# Homo sapiens ZBTB7B Zinc finger and BTB domain-containing protein 7B

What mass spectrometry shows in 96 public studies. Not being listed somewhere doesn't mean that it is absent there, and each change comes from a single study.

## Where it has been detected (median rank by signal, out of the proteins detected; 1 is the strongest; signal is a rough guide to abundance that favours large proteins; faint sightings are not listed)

  CD4+ T cells  #2000 of 7700 (1 study)
  Panc 10.05 cells  #1900 of 5500 (1 study)
  LNCaP AI cells  #2400 of 6700 (1 study)
  jejunal enterocytes  #2500 of 6200 (1 study)
  breast tumor  #2200 of 4600 (1 study)
  A549 cells (Homo sapiens with Influenza A virus)  #3100 of 8600 (1 study)
  OVCAR-3 cells  #3100 of 7300 (1 study)
  THP-1 cells (Homo sapiens with Semliki Forest virus)  #2600 of 4900 (1 study)
  SNU-423 cells  #3100 of 6600 (1 study)
  HL-60 cells  #2400 of 3800 (1 study)
  jejunal mucosa  #3100 of 6400 (1 study)
  prostate cancer organoids  #3300 of 7100 (1 study)
  urothelial cells  #3500 of 7500 (1 study)
  intestinal epithelial cell monolayers  #3000 of 5500 (1 study)
  urothelial cells (Homo sapiens with BK polyomavirus)  #3500 of 7500 (1 study)
  prostate cancer cells  #4000 of 9600 (1 study)
  LS180 cells  #4400 of 11000 (1 study)
  BeWo b30 cells  #2700 of 4000 (1 study)
  MDA-MB-468 cells  #4100 of 8800 (2 studies, 3700 to 4400)
  SUM159PT cells  #3500 of 6400 (1 study)
  OV231 cells  #3700 of 7200 (1 study)
  GP2d cells  #3600 of 6700 (1 study)
  LS174T cells  #3400 of 6000 (1 study)
  jejunal enteroids  #3700 of 6700 (1 study)
  SW1463 cells  #4200 of 8600 (1 study)
  PEO1 cells  #3600 of 6300 (1 study)
  Merkel cell carcinoma xenograft tumor (Homo sapiens with Mus musculus)  #4800 of 11000 (1 study)
  KM12L4a cells  #3500 of 5600 (1 study)
  skin  #3400 of 5200 (1 study)
  ovarian clear cell carcinoma cells  #3600 of 6100 (1 study)
  intestinal organoid monolayers  #3800 of 6300 (1 study)
  LNCaP cells  #3900 of 6700 (3 studies, 3500 to 4200)
  CD4+CCR6+ T cells  #3400 of 5000 (1 study)
  intestinal organoid monolayers (Homo sapiens with microbial community)  #3800 of 6300 (1 study)
  Caco-2 cells (Homo sapiens with Severe acute respiratory syndrome coronavirus 2)  #4200 of 7400 (1 study)
  Calu-3 cells (Homo sapiens with Severe acute respiratory syndrome coronavirus 2)  #4200 of 7400 (2 studies, 4100 to 4300)
  Caco-2 cells  #4200 of 7400 (1 study)
  SNU-C5 cells (Homo sapiens with Escherichia coli)  #4700 of 9100 (1 study)
  CD4+ CAR-T cells  #3500 of 5100 (1 study)
  HCT116 cells  #4400 of 8100 (6 studies, 3900 to 6600)
  MCF10A cells  #4100 of 6800 (2 studies, 3600 to 4600)
  SNU-C5 cells  #4400 of 8000 (1 study)
  OCI-AML3 cells  #3900 of 6000 (1 study)
  colon organoids  #4300 of 7400 (1 study)
  BT-20 cells  #4500 of 8100 (1 study)
  SW620 cells  #4500 of 7900 (1 study)
  naive T cells  #3700 of 5400 (1 study)
  U937 cells  #3700 of 5400 (2 studies, 3000 to 4400)
  PLB-985 cells  #3900 of 5900 (1 study)
  LS1034 cells  #4600 of 7900 (1 study)
  peripheral blood mononuclear cells  #4200 of 6600 (1 study)
  cervical squamous cell carcinoma cells  #4100 of 6300 (1 study)
  KYSE-270 cells  #4700 of 8300 (1 study)
  OV81.2 cells  #4400 of 7200 (1 study)
  Calu-3 cells  #4500 of 7400 (2 studies, 3900 to 5100)
  Hep3B2.1-7 cells  #4300 of 6600 (1 study)
  MCF-7 cells  #4600 of 7800 (7 studies, 3300 to 5900)
  HaCaT cells  #4800 of 8400 (1 study)
  PSN1 cells  #5000 of 8900 (1 study)
  A-498 cells  #4600 of 7400 (1 study)
  enteroids  #4300 of 6300 (1 study)
  HaCaT cells (Homo sapiens with Human alphaherpesvirus 1)  #4400 of 6600 (1 study)
  N/TERT-1 keratinocytes  #4500 of 6900 (1 study)
  MCF7 and T47D cells  #4700 of 7400 (1 study)
  MV4-11 cells  #4700 of 7400 (1 study)
  U1 cells (Homo sapiens with Human immunodeficiency virus 1)  #4400 of 6400 (1 study)
  MDA-MB-231 cells  #5400 of 9400 (1 study)
  AsPC-1 cells  #4600 of 6700 (1 study)
  SW480 cells  #5000 of 7900 (1 study)
  Huh7 cells  #5400 of 9100 (2 studies, 3400 to 7300)
  cancer cell lines  #4800 of 7300 (1 study)
  transplanted colon organoids  #4600 of 6700 (1 study)
  SU.86.86 cells  #5200 of 7900 (1 study)
  gastric cancer cell lines  #5100 of 7500 (1 study)
  SH-SY5Y cells  #5700 of 9400 (1 study)
  LP-1 cells  #5400 of 8100 (1 study)
  OPM-2 cells  #5500 of 8100 (1 study)
  A549 cells  #5500 of 8100 (4 studies, 3900 to 6300)
  NCI-H660 cells  #6000 of 9500 (1 study)
  COR-L24 cells  #5900 of 8500 (1 study)
  HEK293 cells  #6700 of 11000 (1 study)
  MIA PaCa-2 cells  #6000 of 8600 (1 study)
  1321N1 cells  #6800 of 11000 (1 study)
  lung  #6500 of 9800 (2 studies, 5800 to 7100)
  head and neck squamous cell carcinoma tumor  #6300 of 9200 (1 study)

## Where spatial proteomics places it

  nucleus, including speckles  MCF7 cells
  high-density nucleosol, including ribosome  NCI-H322 cells

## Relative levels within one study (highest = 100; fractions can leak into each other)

  autonomic ganglia cancer cell lines 100, prostate cancer cell lines 96, biliary tract cancer cell lines 90, esophagus cancer cell lines 79, down to thyroid cancer cells 19
  HCC70 cells 100, SK-BR-3 cells 88, MCF7 cells 79, HCC1187 cells 75, down to HCC1569 cells 56
  HCC1419 cells 100, BT-20 cells 81, T47D cells 78, MCF7 cells 74, down to MDA-MB-157 cells 37
  CAL-33 cells 100, SK-N-AS cells 54, HEK293T cells 12
  HCT116 cells 100, RPE1 cells 58, U2OS cells 57, HEK293T cells 25
  Panc 10.05 cells 100, AsPC-1 cells 16, HPAC cells 13, PANC-1 cells 7, down to MIA PaCa-2 cells 1

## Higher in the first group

  human A375 melanoma cells; riboflavin-deficient vs 1 µM riboflavin medium, 144 h: 1.6x (n=5)
  human Caco-2 cells; TNFa-mix vs untreated: 2.6x (n=6)
  differentiated epithelial cells of human colon organoids grown in vitro vs stem cells of human colon organoids grown in vitro; differentiated cells vs stem cells: 1.5x (n=3)
  embryoid bodies differentiated from human HS980 embryonic stem cells vs human HS980 embryonic stem cells; embryoid body differentiation vs undifferentiated stem cells: 1.3x (n=3)
  proliferative early-passage human IMR90 lung fibroblasts; serum starvation (0.01% FBS, 1 day) vs complete medium: 2.1x (n=3)
  induced hepatocytes differentiated from human iPSCs in culture vs human induced pluripotent stem cells; induced hepatocytes vs iPSCs, both control: quantified only in iHep control (n=5)
  human induced pluripotent stem cells differentiated into keratinocytes in culture; day 17 of differentiation vs day 0: 3.2x (n=5)
  human Ff-I01 iPSCs differentiated into hepatocyte-like cells in 2D culture; day 4 of differentiation vs day 0 iPSCs: 2.8x (n=2)
  human Ff-I01 iPSCs differentiated into hepatocyte-like cells in 2D culture; day 7 of differentiation vs day 0 iPSCs: 3.3x (n=3)
  human Ff-I01 iPSCs differentiated into hepatocyte-like cells in 2D culture; day 9 of differentiation vs day 0 iPSCs: 2.5x (n=3)
  human Ff-I01 iPSCs differentiated into hepatocyte-like cells in 2D culture; day 11 of differentiation vs day 0 iPSCs: 2x (n=3); this study has 3 more such comparisons
  human jejunal enteroids derived from adult stem cells; basal-out suspension culture vs Matrigel culture, both in differentiation medium for 6 days: 3.2x (n=4)
  human MIA PaCa-2 pancreatic cancer cells; hydroxychloroquine vs water control: quantified only in HCQ (n=3)
  human MM.1S multiple myeloma cells; E14 (1 µM, 18 h) vs DMSO: 1.6x (n=4)
  human OPM2 multiple myeloma cells; 3 nM carfilzomib (16 h) vs DMSO: 1.3x (n=3)
  pancreatic cells differentiated in vitro from human embryonic stem cell line HUES8; day 59 duct-like organoids vs day 13 pancreatic progenitors: 1.7x (n=3)
  human SW620 colorectal adenocarcinoma cells vs human SW480 colorectal adenocarcinoma cells; SW620 vs SW480 cells: 1.4x (n=3)
  human THP-1 cells; Semliki Forest virus infection vs mock: 2.5x (n=4)
  human naive pluripotent stem cells differentiated in 2D culture toward trophectoderm; 2% DMSO vs N2B27 medium without DMSO: 2.3x
  human U1 promonocytic cells latently infected with HIV-1; DON vs untreated: 1.5x (n=3)

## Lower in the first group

  human induced pluripotent stem cells 201B7 vs human dermal fibroblasts HDF1388 in culture; iPSC 201B7 vs parental dermal fibroblasts: 2.4x (n=3)
  human LNCaP prostate cancer cells vs human RWPE-1 benign prostate epithelial cells; LNCaP prostate cancer cells vs benign RWPE-1 cells, both in MEM: 2.3x (n=3)
  human OV231 ovarian cancer cells; wheldone (1 µM, 24 h) vs DMSO: 1.5x (n=3)
  human PC3 prostate cancer cells vs human RWPE-1 benign prostate epithelial cells; PC3 prostate cancer cells vs benign RWPE-1 cells, both in MEM: quantified only in RWPE-1 MEM (n=3)
  human SU-DHL-6 diffuse large B cell lymphoma cells; DOT1L inhibitor plus EZH2 inhibitor vs DMSO: 1.7x (n=4)

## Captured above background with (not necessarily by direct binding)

  RIME pull-downs from human 42D enzalutamide-resistant prostate cancer cells; ARNTL pull-down vs IgG, enzalutamide-resistant 42D cells: quantified only in ARNTL 42D (n=4)
  anti-FLAG pull-downs from human HAP1 cells; HDAC1-FLAG pull-down vs control pull-down: quantified only in HDAC1-FLAG (n=3)

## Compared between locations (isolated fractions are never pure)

  Homo sapiens CD4+ T cells; nucleus vs cytosol, resting cells: 5.7x higher (n=3)

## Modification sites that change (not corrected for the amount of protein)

  S487 phosphorylation (O15156): human HaCaT cells; 10% serum (10 min) vs untreated: 23x higher (n=4)